Mus musculus Pla2g4f Cytosolic phospholipase A2 zeta [Q50L41]

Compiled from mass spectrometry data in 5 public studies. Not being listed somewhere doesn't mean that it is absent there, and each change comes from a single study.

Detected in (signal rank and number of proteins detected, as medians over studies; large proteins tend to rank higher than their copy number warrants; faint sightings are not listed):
- paw skin; rank 3500 of 6900 (2 studies, 3500 to 3600)
- colon epithelial cells; rank 4900 of 7700 (1 study)

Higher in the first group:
- EpCAM+ colonic epithelial cells sorted from distal colon of C57BL/6 mice; wild-type C. rodentium-attached cells (6 dpi) vs uninfected: 1.6x (n=3)
- EpCAM+ colonic epithelial cells sorted from distal colon of C57BL/6 mice; CRM12 C. rodentium-attached cells (6 dpi) vs uninfected: 1.6x (n=3)
- EpCAM+ colonic epithelial cells sorted from distal colon of C57BL/6 mice; C. rodentium-attached vs non-attached cells, wild-type infection at 6 dpi: 2.2x (n=3)
- EpCAM+ colonic epithelial cells sorted from distal colon of C57BL/6 mice; C. rodentium-attached vs non-attached cells, CRM12 infection at 6 dpi: 1.5x (n=3)
- back skin of adult mice; imiquimod with vehicle gel vs vehicle gel only: 1.8x (n=6)